== Mus musculus Ptpn13, Tyrosine-protein phosphatase non-receptor type 13 ==

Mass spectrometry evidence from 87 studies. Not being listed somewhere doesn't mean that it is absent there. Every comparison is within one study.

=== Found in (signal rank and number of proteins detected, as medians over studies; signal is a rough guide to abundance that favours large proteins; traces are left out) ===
  lung fibroblasts	no. 440 of 7100 (1 study)
  kidney medullary cells	no. 640 of 4200 (1 study)
  cortical astrocytes	no. 1100 of 6500 (1 study)
  skin	no. 980 of 5100 (2 studies, 180 to 1800)
  glomeruli	no. 1500 of 9700 (1 study)
  mIMCD-3 cells	no. 1100 of 5100 (2 studies, 840 to 1300)
  podocytes	no. 1200 of 5500 (2 studies, 330 to 2000)
  forearm bone	no. 1400 of 6400 (1 study)
  retinal progenitor cells	no. 1200 of 4700 (1 study)
  alveolar type 2 cells	no. 1100 of 3700 (1 study)
  femur	no. 1500 of 6200 (1 study)
  pelvis	no. 1500 of 6100 (1 study)
  mesangial cells	no. 1300 of 3500 (1 study)
  preosteoclasts	no. 1800 of 5600 (1 study)
  right atrium	no. 1900 of 5500 (1 study)
  calvaria	no. 1900 of 4600 (1 study)
  left atrium	no. 2100 of 5500 (1 study)
  NSC-34 cells	no. 2400 of 6300 (1 study)
  MEF cells	no. 2200 of 5100 (1 study)
  head	no. 2400 of 5800 (1 study)
  right ventricle	no. 2200 of 5100 (1 study)
  dorsal root ganglion	no. 2800 of 7900 (3 studies, 2200 to 3200)
  N9 microglia	no. 2600 of 6300 (1 study)
  embryo	no. 2600 of 5700 (1 study)
  testis	no. 3300 of 8600 (3 studies, 1700 to 5700)
  kidney	no. 3000 of 6600 (13 studies, middle half 2700 to 3700)
  KP-1 cells	no. 2200 of 3600 (1 study)
  paw skin	no. 3100 of 6900 (2 studies, 3000 to 3200)
  spermatogonia	no. 3300 of 7300 (1 study)
  lung adenocarcinoma cells	no. 2900 of 5500 (1 study)
  embryo head	no. 3400 of 7400 (1 study)
  cortical GFP-negative cells	no. 2700 of 4700 (1 study)
  kidney glomerulus	no. 3700 of 8800 (1 study)
  ovary	no. 3300 of 6900 (2 studies, 2800 to 3900)
  astrocytes	no. 3400 of 6800 (2 studies, 3100 to 3700)
  sciatic nerve	no. 3700 of 7000 (3 studies, 3500 to 3800)
  cortical neurons	no. 3700 of 6900 (1 study)
  fibroblasts	no. 3200 of 4800 (1 study)
  glomerulus	no. 3700 of 6300 (3 studies, 2900 to 3900)
  skin fibroblasts	no. 3400 of 5400 (1 study)
  forebrain	no. 4100 of 7600 (1 study)
  lung	no. 4100 of 7400 (8 studies, middle half 3000 to 4700)
  anterior presomitic mesoderm	no. 4100 of 7500 (1 study)
  kidney tubules	no. 3900 of 6600 (1 study)
  pancreatic cancer organoids	no. 3500 of 5100 (1 study)
  somites	no. 4300 of 7500 (1 study)
  small cell lung cancer cells	no. 3700 of 5700 (1 study)
  pancreatic cancer cells	no. 4200 of 7100 (1 study)
  striatum	no. 4700 of 8800 (1 study)
  hippocampus	no. 4600 of 8400 (1 study)
  brain	no. 4500 of 7600 (5 studies, 1800 to 5700)
  gastruloids	no. 3800 of 5500 (1 study)
  posterior presomitic mesoderm	no. 4900 of 7400 (1 study)
  embryonic fibroblasts	no. 5000 of 7700 (1 study)

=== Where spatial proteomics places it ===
  plasma membrane (UniProt gives cytoplasm and cytoskeleton)	E14TG2a cells

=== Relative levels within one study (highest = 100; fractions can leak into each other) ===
  mesangial cells 100, podocytes 40
  kidney 100, brain 53, liver 46
  fractions of neural stem cells: nucleus 100, whole 62, cytosol 39

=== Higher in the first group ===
  mouse embryonic stem cells (E14TG2a) differentiated towards epiblast-like cells; 72 h of epiblast-like cell induction vs untreated: 2.5-fold (n=4)
  mouse embryonic stem cell-derived gastruloids; 48 h vs 0 h: 1.6-fold (n=3)
  mouse MH22a hepatoma cells; tirapazamine-resistant subline (kept in 5 µM tirapazamine) vs parental line: 1.5-fold (n=3)
  sorted male germ cells from mouse testis; zygotene vs leptotene spermatocytes: 3-fold (n=3)
  sorted male germ cells from mouse testis; early diplotene vs late pachytene spermatocytes: 4.2-fold (n=3)
  testis of six-week-old male C57 mice; NHWD870 (4 mg/kg, 3 weeks) vs untreated: 1.4-fold (n=3)

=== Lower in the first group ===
  EpCAM+ colonic epithelial cells sorted from distal colon of C57BL/6 mice; wild-type C. rodentium-attached cells (6 dpi) vs uninfected: 1.8-fold (n=3)
  EpCAM+ colonic epithelial cells sorted from distal colon of C57BL/6 mice; CRM12 C. rodentium-attached cells (6 dpi) vs uninfected: 1.5-fold (n=3)
  mouse embryonic fibroblasts and early iPSC colonies during reprogramming with Yamanaka factors; CYLD-deficient vs wild-type, day 3 of reprogramming: 1.8-fold (n=3)
  46C mouse embryonic stem cells; 2i + LIF medium vs serum + LIF medium: 1.9-fold (n=2)
  mouse embryonic stem cell-derived gastruloids; 96 h vs 0 h: 1.9-fold (n=3)
  intestinal epithelial cells isolated from the colon of mice; wild-type Citrobacter rodentium infection vs uninfected: 1.4-fold (n=2)
  matrix vesicles isolated from extracellular matrix of MC3T3-E1 mouse osteoblast cultures; day 21 vs day 7 of osteogenic differentiation: 1.7-fold (n=3)
  oocyte-like cells (mini-oocytes) induced in culture from mouse embryonic stem cells vs fully grown oocytes collected from ovaries of mice; 4F mini-oocytes (day 21) vs in vivo fully grown oocytes: 3.9-fold (n=3)
  neural stem cells differentiated in culture from mouse E14 embryonic stem cells; Mettl9 knockout vs wild type: 1.7-fold (n=3)
  back skin of adult mice; imiquimod with vehicle gel vs vehicle gel only: 1.7-fold (n=6)

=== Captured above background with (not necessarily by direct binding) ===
  anti-KLF5 and control IgG immunoprecipitations from mouse E14 embryonic stem cells; KLF5 antibody pull-down vs IgG control: quantified only in ESC KLF5 (n=3)
  streptavidin pull-downs from biotin-labelled mouse IMCD3 cells; cilia-targeted BioID2 vs BioID2 alone, both wild type: 3.6-fold (n=6, technical repeats)
  streptavidin pull-downs from mouse IMCD3 cells expressing BioID2 fusion constructs; cilia-targeted BioID2 vs BioID2 alone, in Dlg1 knockout cells: 2.4-fold (n=6, technical repeats)
  anti-FLAG pull-downs from conditionally immortalized mouse podocytes (hsMPs) expressing 3XFLAG-tagged protein; 3XFLAG-YAP pull-down vs 3XFLAG-Ruby pull-down: quantified only in YAP bait (n=5)
  anti-FLAG pull-downs from conditionally immortalized mouse podocytes (hsMPs) expressing 3XFLAG-tagged protein; 3XFLAG-TAZ pull-down vs 3XFLAG-Ruby pull-down: quantified only in TAZ bait (n=5)
  anti-KLF5 and control IgG immunoprecipitations from mouse trophoblast stem cells; KLF5 antibody pull-down vs IgG control: quantified only in TSC KLF5 (n=3)

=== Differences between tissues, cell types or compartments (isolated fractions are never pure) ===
  Mus musculus; dorsal spinal cord vs dorsal root ganglia: quantified only in DRG (n=6)
  Mus musculus; kidney vs brain: 1.9-fold higher (n=2)
  Mus musculus nuclear extract; kidney vs liver, ZT7: quantified only in Kidney ZT7 (n=3)
  Mus musculus nuclear extract; kidney vs liver, ZT10: quantified only in Kidney ZT10 (n=3)
  Mus musculus nuclear extract; lung vs liver, ZT10: quantified only in Lung ZT10 (n=3)
  Mus musculus; mesangial cells vs endothelial cells: quantified only in mesangial (n=5)
  mouse neural stem cells; nucleus vs whole cell input: 1.6-fold higher (n=4)
  mouse neural stem cells; nucleus vs cytosol: 2.4-fold higher (n=4)
  Mus musculus; podocytes vs endothelial cells: quantified only in podocyte (n=5)

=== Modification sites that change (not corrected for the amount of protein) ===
  S1002 phosphorylation (Q64512): quiescent primary lung fibroblasts from mice, grown to confluence in culture; 450 mOsm/l medium vs 350 mOsm/l control, both at 37 °C: 2-fold higher (n=2)
  S1002 phosphorylation (Q64512): quiescent primary lung fibroblasts from mice, grown to confluence in culture; 32 °C vs 37 °C, both in 350 mOsm/l medium: 1.3-fold lower (n=2)
  S1021 phosphorylation (Q64512): mouse NMuMG mammary epithelial cells stably expressing the indicated construct; Fgfr2 lacking exon 18 overexpression vs GFP: 3-fold higher (n=4)
  S1073 phosphorylation (Q64512): quiescent primary lung fibroblasts from mice, grown to confluence in culture; 450 mOsm/l medium vs 350 mOsm/l control, both at 37 °C: 1.4-fold higher (n=2)
  S1271 and/or S1273 phosphorylation (Q64512): quiescent primary lung fibroblasts from mice, grown to confluence in culture; 32 °C vs 37 °C, both in 350 mOsm/l medium: 1.4-fold higher (n=2)
  S1456 phosphorylation (Q64512): quiescent primary lung fibroblasts from mice, grown to confluence in culture; 32 °C vs 37 °C, both in 350 mOsm/l medium: 1.8-fold lower (n=2)
  S1642 phosphorylation (Q64512): quiescent primary lung fibroblasts from mice, grown to confluence in culture; 32 °C vs 37 °C, both in 350 mOsm/l medium: 1.9-fold higher (n=2)
  S1647 phosphorylation (Q64512): quiescent primary lung fibroblasts from mice, grown to confluence in culture; 32 °C vs 37 °C, both in 350 mOsm/l medium: 1.9-fold higher (n=2)
  S1738 phosphorylation (Q64512): ULK1/ULK2 double knockout mouse embryonic fibroblasts; HBSS starvation (1 h) vs fed DMEM, in ULK1-re-expressing cells: 2.6-fold lower (n=5)
  S1954 phosphorylation (Q64512): mouse NIH3T3 cell clones stably expressing human Erk1; day 3 vs day 1 after plating, Erk1 R84H: 8-fold lower (n=3)
  S1954 phosphorylation (Q64512): mouse NIH3T3 cell clones stably expressing human Erk1; BVD-523 vs no inhibitor, Erk1 R84S, day 3: 3.2-fold lower (n=3)
  S2059 phosphorylation (Q64512): quiescent primary lung fibroblasts from mice, grown to confluence in culture; 32 °C vs 37 °C, both in 350 mOsm/l medium: 1.3-fold higher (n=2)
  S240 phosphorylation (Q64512): ULK1/ULK2 double knockout mouse embryonic fibroblasts; HBSS starvation (1 h) vs fed DMEM, in ULK1-re-expressing cells: 1.8-fold lower (n=5)
  S261 phosphorylation (Q64512): quiescent primary lung fibroblasts from mice, grown to confluence in culture; 450 mOsm/l medium vs 350 mOsm/l control, both at 37 °C: 1.3-fold higher (n=2)
  S265 phosphorylation (Q64512): quiescent primary lung fibroblasts from mice, grown to confluence in culture; 32 °C vs 37 °C, both in 350 mOsm/l medium: 1.4-fold lower (n=2)
  S493 phosphorylation (Q64512): mouse NMuMG mammary epithelial cells stably expressing the indicated construct; Fgfr2 lacking exon 18 overexpression vs GFP: 2.1-fold higher (n=4)
  S901 phosphorylation (Q64512): mouse embryonic stem cells (E14TG2a) differentiated towards epiblast-like cells; 72 h of epiblast-like cell induction vs untreated: 17-fold higher (n=4)
  S901 phosphorylation (UID102424): mouse IB10 embryonic stem cells; 0.1 Gy X-rays vs unirradiated, 0.5 h after irradiation: 1.6-fold higher (n=6)
  S904 phosphorylation (Q64512): mouse embryonic stem cells (E14TG2a) differentiated towards epiblast-like cells; 72 h of epiblast-like cell induction vs untreated: 16-fold higher (n=4)
  S907 phosphorylation (UID173140): mouse IB10 embryonic stem cells; 0.1 Gy X-rays vs unirradiated, 0.5 h after irradiation: 2.7-fold higher (n=6)
  S962 phosphorylation (Q64512): mouse embryonic stem cells (E14TG2a) differentiated towards epiblast-like cells; 72 h of epiblast-like cell induction vs untreated: 12-fold higher (n=4)
  S962 phosphorylation (UID31742): mouse IB10 embryonic stem cells; 0.1 Gy X-rays vs unirradiated, 0.5 h after irradiation: 1.5-fold higher (n=6)
  T902 phosphorylation (Q64512): quiescent primary lung fibroblasts from mice, grown to confluence in culture; 450 mOsm/l medium vs 350 mOsm/l control, both at 37 °C: 1.5-fold higher (n=2)
  T902 phosphorylation (Q64512): quiescent primary lung fibroblasts from mice, grown to confluence in culture; 32 °C vs 37 °C, both in 350 mOsm/l medium: 1.6-fold lower (n=2)
  Y2210 phosphotyrosine (Q64512): mouse NMuMG mammary epithelial cells stably expressing the indicated construct; Fgfr2 lacking exon 18 vs full-length Fgfr2: 3.4-fold lower (n=3)